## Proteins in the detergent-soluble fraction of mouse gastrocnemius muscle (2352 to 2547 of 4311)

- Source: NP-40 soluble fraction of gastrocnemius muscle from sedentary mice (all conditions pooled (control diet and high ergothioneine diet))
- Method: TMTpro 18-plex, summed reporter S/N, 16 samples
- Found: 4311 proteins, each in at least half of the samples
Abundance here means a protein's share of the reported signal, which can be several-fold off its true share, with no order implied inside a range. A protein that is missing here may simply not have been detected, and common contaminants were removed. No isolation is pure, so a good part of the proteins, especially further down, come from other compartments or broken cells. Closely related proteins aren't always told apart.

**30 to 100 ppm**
- Acetoacetyl-CoA synthetase (Aacs) [Q9D2R0] [annotated in: cytoplasm and cytosol]
- AP2-associated protein kinase 1 (Aak1) [Q3UHJ0] [annotated in: cell membrane and membrane]
- Lysosomal cobalamin transporter ABCD4 (Abcd4) [O89016] [annotated in: endoplasmic reticulum and lysosome]
- Apoptotic chromatin condensation inducer in the nucleus (Acin1) [Q9JIX8] [annotated in: nucleus and nucleoplasm]
- Adiponectin (Adipoq) [Q60994] [annotated in: secreted]
- AP-3 complex subunit beta-1 (Ap3b1) [Q9Z1T1] [annotated in: cytoplasmic vesicle and clathrin-coated vesicle membrane]
- DNA repair nuclease/redox regulator APEX1 (Apex1) [P28352] [annotated in: nucleus and nucleolus]
- Actin-related protein 2/3 complex subunit 1B (Arpc1b) [Q9WV32] [annotated in: cytoplasm and cytoskeleton]
- GPI-linked NAD(P)(+)--arginine ADP-ribosyltransferase 1 (Art1) [Q60935] [annotated in: sarcoplasmic reticulum membrane]
- Acid ceramidase (Asah1) [Q9WV54] [annotated in: lysosome and secreted]
- Ankyrin repeat and SOCS box protein 15 (Asb15) [Q8VHS6]
- Autophagy-related protein 16-1 (Atg16l1) [Q8C0J2] [annotated in: cytoplasm and preautophagosomal structure membrane]
- Endoplasmic reticulum transmembrane helix translocase (Atp13a1) [Q9EPE9] [annotated in: endoplasmic reticulum]
- Calcium-transporting ATPase (Atp2b3) [Q0VF55]
- Plasma membrane calcium-transporting ATPase 4 (Atp2b4) [Q6Q477] [annotated in: membrane and cell projection]
- V-type proton ATPase 116 kDa subunit a 1 (Atp6v0a1) [Q9Z1G4] [annotated in: cytoplasmic vesicle and clathrin-coated vesicle membrane]
- Biglycan (Bgn) [P28653] [annotated in: secreted and extracellular space]
- Mitotic checkpoint protein BUB3 (Bub3) [Q9WVA3] [annotated in: nucleus and chromosome]
- C2 domain-containing protein 2 (C2cd2) [E9Q3C1] [annotated in: membrane]
- Complement C4-B (C4b) [P01029] [annotated in: secreted and cell surface]
- Probable cysteine--tRNA ligase, mitochondrial (Cars2) [Q8BYM8] [annotated in: mitochondrion]
- CD82 antigen (Cd82) [P40237] [annotated in: cell membrane and cytoplasmic vesicle]
- Cell division cycle protein 16 homolog (Cdc16) [Q8R349]
- Charged multivesicular body protein 3 (Chmp3) [Q9CQ10] [annotated in: cytoplasm and cytosol]
- Cytosolic iron-sulfur assembly component 3 (Ciao3) [Q7TMW6]
- Cytoskeleton-associated protein 4 (Ckap4) [Q8BMK4] [annotated in: endoplasmic reticulum and cell membrane]
- CLIP-associating protein 2 (Clasp2) [Q8BRT1] [annotated in: cytoplasm and cytoskeleton]
- Chloride channel CLIC-like protein 1 (Clcc1) [Q99LI2] [annotated in: endoplasmic reticulum]
- UMP-CMP kinase 2, mitochondrial (Cmpk2) [Q3U5Q7] [annotated in: mitochondrion]
- Connector enhancer of kinase suppressor of Ras 1 (Cnksr1) [A2A9K7]
- Calponin-2 (Cnn2) [Q08093]
- Protein canopy homolog 3 (Cnpy3) [Q9DAU1] [annotated in: endoplasmic reticulum]
- Conserved oligomeric Golgi complex subunit 6 (Cog6) [Q8R3I3] [annotated in: Golgi]
- Heme A synthase COX15 (Cox15) [Q8BJ03] [annotated in: mitochondrion]
- Cysteine and glycine-rich protein 1 (Csrp1) [P97315] [annotated in: nucleus]
- Dynactin subunit 5 (Dctn5) [Q9QZB9] [annotated in: cytoplasm and cytoskeleton]
- DnaJ homolog subfamily B member 2 (Dnajb2) [Q9QYI5] [annotated in: cytoplasm and nucleus]
- DnaJ homolog subfamily C member 25 (Dnajc25) [A2ALW5] [annotated in: membrane]
- DnaJ homolog subfamily C member 7 (Dnajc7) [Q9QYI3] [annotated in: cytoplasm and nucleus]
- Dual specificity phosphatase 28 (Dusp28) [Q8BTR5]
- Cytoplasmic dynein 1 intermediate chain 2 (Dync1i2) [O88487] [annotated in: cytoplasm and cytoskeleton]
- Eukaryotic translation initiation factor 6 (Eif6) [O55135] [annotated in: cytoplasm and nucleus]
- Cytosolic endo-beta-N-acetylglucosaminidase (Engase) [Q8BX80] [annotated in: cytoplasm and cytosol]
- Ectonucleoside triphosphate diphosphohydrolase 2 (Entpd2) [O55026] [annotated in: cell membrane]
- Erlin-1 (Erlin1) [Q91X78] [annotated in: endoplasmic reticulum]
- Coagulation factor XII (F12) [Q80YC5] [annotated in: secreted]
- Protein FAM3C (Fam3c) [Q91VU0] [annotated in: secreted and cytoplasmic vesicle]
- Phenylalanine--tRNA ligase, mitochondrial (Fars2) [Q99M01] [annotated in: mitochondrion]
- Ubiquitin-like FUBI-ribosomal protein eS30 fusion protein (Fau) [P62862] [annotated in: nucleus and cytoplasm]
- F-box only protein 3 (Fbxo3) [Q9DC63] [annotated in: nucleus]
- Fibroblast growth factor 1 (Fgf1) [P61148] [annotated in: secreted and cytoplasm]
- Acyl-coenzyme A diphosphatase FITM2 (Fitm2) [P59266] [annotated in: endoplasmic reticulum]
- Glucose-6-phosphate 1-dehydrogenase X (G6pdx) [Q00612] [annotated in: cytoplasm and cytosol]
- Large ribosomal subunit protein mL64 (Gadd45gip1) [Q9CR59] [annotated in: mitochondrion and nucleus]
- N-acetylgalactosamine kinase (Galk2) [Q68FH4]
- Lysosomal acid glucosylceramidase (Gba1) [P17439] [annotated in: lysosome]
- Golgi to ER traffic protein 4 homolog (Get4) [Q9D1H7] [annotated in: cytoplasm and cytosol]
- G-protein coupled receptor family C group 5 member C (Gprc5c) [Q8K3J9] [annotated in: cell membrane]
- General transcription factor II-I (Gtf2i) [Q9ESZ8] [annotated in: cytoplasm and nucleus]
- Translation factor Guf1, mitochondrial (Guf1) [Q8C3X4] [annotated in: mitochondrion]
- Glucoside xylosyltransferase 1 (Gxylt1) [Q3UHH8] [annotated in: membrane]
- Histidine--tRNA ligase, mitochondrial (Hars2) [Q99KK9] [annotated in: mitochondrion]
- Protein deacetylase HDAC6 (Hdac6) [Q9Z2V5] [annotated in: cytoplasm and cytoskeleton]
- HEAT repeat-containing protein 5B (Heatr5b) [Q8C547] [annotated in: cytoplasm and perinuclear region]
- Hypoxia-inducible factor 1-alpha inhibitor (Hif1an) [Q8BLR9] [annotated in: nucleus and cytoplasm]
- Protein Hikeshi (Hikeshi) [Q9DD02] [annotated in: cytoplasm and cytosol]
- Adenosine 5'-monophosphoramidase HINT3 (Hint3) [Q9CPS6] [annotated in: cytoplasm and nucleus]
- Huntingtin-interacting protein 1 (Hip1) [Q8VD75] [annotated in: cytoplasm and nucleus]
- Heterogeneous nuclear ribonucleoprotein U-like protein 1 (Hnrnpul1) [Q8VDM6] [annotated in: nucleus]
- Heterochromatin protein 1-binding protein 3 (Hp1bp3) [Q3TEA8] [annotated in: nucleus and chromosome]
- Heat shock 70 kDa protein 12B (Hspa12b) [Q9CZJ2]
- Heat shock protein beta-6 (Hspb6) [Q5EBG6] [annotated in: cytoplasm and nucleus]
- 17S U2 SnRNP complex component HTATSF1 (Htatsf1) [Q8BGC0] [annotated in: nucleus and chromosome]
- Huntingtin (Htt) [P42859] [annotated in: cytoplasm and nucleus]
- Immunoglobulin heavy constant alpha (Igha) [A0A0A6YXW6]
- Immunoglobulin kappa constant (Igkc) [P01837]
- Interleukin enhancer-binding factor 2 (Ilf2) [Q9CXY6] [annotated in: nucleus and nucleolus]
- Importin-11 (Ipo11) [Q8K2V6] [annotated in: cytoplasm and nucleus]
- Potassium voltage-gated channel subfamily A member 7 (Kcna7) [Q17ST2] [annotated in: membrane]
- KIF-binding protein (Kifbp) [Q6ZPU9] [annotated in: cytoplasm and cytoskeleton]
- LEM domain-containing protein 2 (Lemd2) [Q6DVA0] [annotated in: nucleus and cytoplasm]
- LIM and calponin homology domains-containing protein 1 (Limch1) [A0A571BG24]
- Leucine-rich repeat-containing protein 14B (Lrrc14b) [Q3UJB3]
- Leucine-rich repeat-containing protein 57 (Lrrc57) [Q9D1G5] [annotated in: membrane]
- U6 snRNA-associated Sm-like protein LSm2 (Lsm2) [O35900] [annotated in: nucleus]
- LYR motif-containing protein 4 (Lyrm4) [Q8K215] [annotated in: mitochondrion and nucleus]
- Microtubule-associated protein 1S (Map1s) [Q8C052] [annotated in: nucleus and cytoplasm]
- Mitogen-activated protein kinase 3 (Mapk3) [Q63844] [annotated in: cytoplasm and nucleus]
- MAP/microtubule affinity-regulating kinase 3 (Mark3) [Q03141] [annotated in: cell membrane and cell projection]
- MMS19 nucleotide excision repair protein homolog (Mms19) [Q9D071] [annotated in: nucleus and cytoplasm]
- MAGUK p55 subfamily member 3 (Mpp3) [Q6XE40]
- Large ribosomal subunit protein uL24m (Mrpl24) [Q9CQ06] [annotated in: mitochondrion]
- Large ribosomal subunit protein bL9m (Mrpl9) [Q99N94] [annotated in: mitochondrion]
- Large ribosomal subunit protein mL65 (Mrps30) [Q9D0G0] [annotated in: mitochondrion]
- Growth/differentiation factor 8 (Mstn) [O08689] [annotated in: secreted]
- Metastasis-associated protein MTA2 (Mta2) [Q9R190] [annotated in: nucleus]
- Metaxin-2 (Mtx2) [O88441] [annotated in: mitochondrion]
- Myosin light chain 4 (Myl4) [P09541]
- Myozenin-3 (Myoz3) [Q8R4E4] [annotated in: cytoplasm and myofibril]
- N-alpha-acetyltransferase 35, NatC auxiliary subunit (Naa35) [Q6PHQ8] [annotated in: cytoplasm]
- N-acylneuraminate-9-phosphatase (Nanp) [Q9CPT3]
- Neural cell adhesion molecule 1 (Ncam1) [P13595] [annotated in: cell membrane]
- SH2/SH3 adapter protein Nck1 (Nck1) [Q99M51] [annotated in: cytoplasm and endoplasmic reticulum]
- Nicastrin (Ncstn) [P57716] [annotated in: membrane and cytoplasmic vesicle membrane]
- NADH dehydrogenase [ubiquinone] flavoprotein 3, mitochondrial (Ndufv3) [Q3U422]
- Adaptin ear-binding coat-associated protein 2 (Necap2) [Q9D1J1] [annotated in: cytoplasmic vesicle and clathrin-coated vesicle membrane]
- E3 ubiquitin-protein ligase NHLRC1 (Nhlrc1) [Q8BR37] [annotated in: endoplasmic reticulum and nucleus]
- NHL repeat-containing protein 2 (Nhlrc2) [Q8BZW8] [annotated in: cytoplasm and cytosol]
- Nischarin (Nisch) [Q80TM9] [annotated in: cell membrane and cytoplasm]
- Protein NLRC3 (Nlrc3) [Q5DU56] [annotated in: cytoplasm]
- NmrA-like family domain-containing protein 1 (Nmral1) [Q8K2T1] [annotated in: cytoplasm and perinuclear region]
- Nucleophosmin (Npm1) [Q61937] [annotated in: nucleus and nucleolus]
- Nuclear receptor-binding protein (Nrbp1) [Q99J45] [annotated in: cytoplasm and cell cortex]
- Diphosphoinositol polyphosphate phosphohydrolase 1 (Nudt3) [Q9JI46] [annotated in: cytoplasm and nucleus]
- Nuclear pore complex protein Nup54 (Nup54) [Q8BTS4] [annotated in: nucleus and nuclear pore complex]
- Protein O-GlcNAcase (Oga) [Q9EQQ9] [annotated in: cytoplasm and nucleus]
- OTU domain-containing protein 7B (Otud7b) [B2RUR8] [annotated in: cytoplasm and nucleus]
- Oxidation resistance protein 1 (Oxr1) [Q4KMM3] [annotated in: mitochondrion and nucleus]
- 28 kDa heat- and acid-stable phosphoprotein (Pdap1) [Q3UHX2]
- Programmed cell death protein 4 (Pdcd4) [Q61823] [annotated in: nucleus and cytoplasm]
- GPI-anchor transamidase component PIGT (Pigt) [Q8BXQ2] [annotated in: endoplasmic reticulum]
- Pirin (Pir) [Q9D711] [annotated in: nucleus and cytoplasm]
- Perilipin-2 (Plin2) [P43883] [annotated in: membrane and lipid droplet]
- Phospholipid transfer protein (Pltp) [P55065] [annotated in: secreted and nucleus]
- Calcium-independent phospholipase A2-gamma (Pnpla8) [Q8K1N1] [annotated in: endoplasmic reticulum and mitochondrion]
- Polyribonucleotide nucleotidyltransferase 1, mitochondrial (Pnpt1) [Q8K1R3] [annotated in: cytoplasm and mitochondrion]
- Protein O-glucosyltransferase 3 (Poglut3) [G5E897] [annotated in: endoplasmic reticulum]
- Serum paraoxonase/arylesterase 1 (Pon1) [P52430] [annotated in: secreted and extracellular space]
- Liprin-beta-1 (Ppfibp1) [Q8C8U0] [annotated in: cytoplasm and cell cortex]
- Protein phosphatase 1G (Ppm1g) [Q61074] [annotated in: nucleus and membrane]
- Serine/threonine-protein phosphatase 2A catalytic subunit beta isoform (Ppp2cb) [P62715] [annotated in: cytoplasm and nucleus]
- Serine/threonine-protein phosphatase 2A 56 kDa regulatory subunit (Ppp2r5d) [Q7TNL5]
- Calcineurin subunit B type 1 (Ppp3r1) [Q63810] [annotated in: cytoplasm and cytosol]
- Glucosidase 2 subunit beta (Prkcsh) [O08795] [annotated in: endoplasmic reticulum]
- Peripherin (Prph) [P15331] [annotated in: cytoplasm and cytoskeleton]
- Protein PRRC2C (Prrc2c) [Q3TLH4] [annotated in: cytoplasm and stress granule]
- Prosaposin (Psap) [Q61207] [annotated in: secreted and lysosome]
- Polypyrimidine tract-binding protein 1 (Ptbp1) [P17225] [annotated in: nucleus]
- Receptor-type tyrosine-protein phosphatase mu (Ptprm) [P28828] [annotated in: cell membrane]
- Peroxidasin homolog (Pxdn) [Q3UQ28] [annotated in: secreted and extracellular space]
- Ester hydrolase C11orf54 homolog (Q91V76) [annotated in: nucleus and cytoplasm]
- Ras-related protein Rab-35 (Rab35) [Q6PHN9] [annotated in: cell membrane and membrane]
- RAF proto-oncogene serine/threonine-protein kinase (Raf1) [Q99N57] [annotated in: cytoplasm and cell membrane]
- RNA-binding protein Raly (Raly) [Q64012] [annotated in: nucleus]
- 43 kDa receptor-associated protein of the synapse (Rapsn) [P12672] [annotated in: cell membrane and postsynaptic cell membrane]
- Ras GTPase-activating protein 4 (Rasa4) [Q6PFQ7] [annotated in: cytoplasm and cytosol]
- RNA-binding protein 38 (Rbm38) [Q62176] [annotated in: cytoplasm and cytosol]
- Riboflavin kinase (Rfk) [Q8CFV9] [annotated in: cytoplasm]
- Required for meiotic nuclear division protein 1 homolog (Rmnd1) [Q8CI78] [annotated in: mitochondrion]
- Replication protein A 70 kDa DNA-binding subunit (Rpa1) [Q8VEE4] [annotated in: nucleus and pml body]
- Small ribosomal subunit protein eS26 (Rps26) [P62855] [annotated in: cytoplasm and cytosol]
- Ras-related GTP-binding protein C (Rragc) [Q99K70] [annotated in: cytoplasm and nucleus]
- Protein S100-A6 (S100a6) [P14069] [annotated in: nucleus and cytoplasm]
- Septin-10 (Septin10) [Q8C650] [annotated in: cytoplasm and cytoskeleton]
- Septin-11 (Septin11) [Q8C1B7] [annotated in: cytoplasm and cytoskeleton]
- Superkiller complex protein 8 (Skic8) [Q9ERF3] [annotated in: nucleus and cytoplasm]
- Proton-coupled zinc antiporter SLC30A9, mitochondrial (Slc30a9) [Q5IRJ6] [annotated in: mitochondrion and nucleus]
- Mothers against decapentaplegic homolog 4 (Smad4) [P97471] [annotated in: cytoplasm and nucleus]
- Synaptosomal-associated protein 29 (Snap29) [Q9ERB0] [annotated in: cytoplasm and Golgi]
- Small nuclear ribonucleoprotein G (Snrpg) [P62309] [annotated in: cytoplasm and cytosol]
- Son of sevenless homolog 2 (Sos2) [Q02384]
- Sequestosome-1 (Sqstm1) [Q64337] [annotated in: cytoplasmic vesicle and autophagosome]
- Sorcin (Sri) [Q6P069] [annotated in: cytoplasm and sarcoplasmic reticulum membrane]
- Serine/arginine-rich splicing factor 10 (Srsf10) [Q9R0U0] [annotated in: nucleus]
- Sarcospan (Sspn) [Q62147] [annotated in: cell membrane and sarcolemma]
- Translocon-associated protein subunit alpha (Ssr1) [A0A286YCT4]
- Signal transducing adapter molecule 1 (Stam) [P70297] [annotated in: cytoplasm and early endosome membrane]
- StAR-related lipid transfer protein 7, mitochondrial (Stard7) [Q8R1R3] [annotated in: mitochondrion]
- TGF-beta-activated kinase 1 and MAP3K7-binding protein 1 (Tab1) [Q8CF89] [annotated in: cytoplasm and cytosol]
- Transport and Golgi organization 2 homolog (Tango2) [P54797] [annotated in: cytoplasm and mitochondrion]
- Threonine--tRNA ligase, mitochondrial (Tars2) [Q3UQ84] [annotated in: mitochondrion]
- Telethonin (Tcap) [O70548] [annotated in: cytoplasm and myofibril]
- Transcription elongation factor A protein 1 (Tcea1) [P10711] [annotated in: nucleus]
- Tudor domain-containing protein 3 (Tdrd3) [Q91W18] [annotated in: cytoplasm and nucleus]
- Mitochondrial import inner membrane translocase subunit Tim21 (Timm21) [Q8CCM6] [annotated in: mitochondrion]
- Transmembrane 9 superfamily member 3 (Tm9sf3) [Q9ET30] [annotated in: membrane]
- Bax inhibitor 1 (Tmbim6) [Q9D2C7] [annotated in: endoplasmic reticulum]
- Transmembrane and coiled-coil domains protein 1 (Tmcc1) [Q69ZZ6] [annotated in: endoplasmic reticulum]
- Transmembrane protein 143 (Tmem143) [Q8VD26] [annotated in: membrane]
- Transmembrane protein 161A (Tmem161a) [Q8VCA6] [annotated in: membrane]
- Thioredoxin-related transmembrane protein 2 (Tmx2) [Q9D710] [annotated in: endoplasmic reticulum and mitochondrion]
- 182 kDa tankyrase-1-binding protein (Tnks1bp1) [P58871] [annotated in: nucleus and cytoplasm]
- Tensin-1 (Tns1) [E9Q0S6] [annotated in: cell surface and cell junction]
- EKC/KEOPS complex subunit Tp53rkb (Tp53rkb) [Q99PW4] [annotated in: nucleus]
- Trafficking protein particle complex subunit 4 (Trappc4) [Q9ES56] [annotated in: postsynaptic cell membrane and Golgi]
- Tetratricopeptide repeat protein 4 (Ttc4) [Q8R3H9] [annotated in: nucleus and nucleoplasm]
- Thioredoxin reductase 3 (Txnrd3) [Q99MD6] [annotated in: cytoplasm and nucleus]
- Ubiquitin-conjugating enzyme E2 Z (Ube2z) [Q3UE37] [annotated in: cytoplasm and nucleus]
- Ubiquitin-like protein 4A (Ubl4a) [P21126] [annotated in: cytoplasm and cytosol]
- UBX domain-containing protein 4 (Ubxn4) [A0A0R4J078]
- Up-regulator of cell proliferation (Urgcp) [Q5NCI0] [annotated in: cytoplasm and nucleus]
- Vitamin K epoxide reductase complex subunit 1-like protein 1 (Vkorc1l1) [Q6TEK5] [annotated in: endoplasmic reticulum]
- Vacuolar protein sorting-associated protein 51 homolog (Vps51) [Q3UVL4] [annotated in: Golgi and recycling endosome]
- Vacuolar protein sorting-associated protein 53 homolog (Vps53) [Q8CCB4] [annotated in: Golgi and endosome membrane]
- Serine/threonine-protein kinase WNK2 (Wnk2) [E9QM73]
- NEDD4-like E3 ubiquitin-protein ligase WWP1 (Wwp1) [Q8BZZ3] [annotated in: cytoplasm and cell membrane]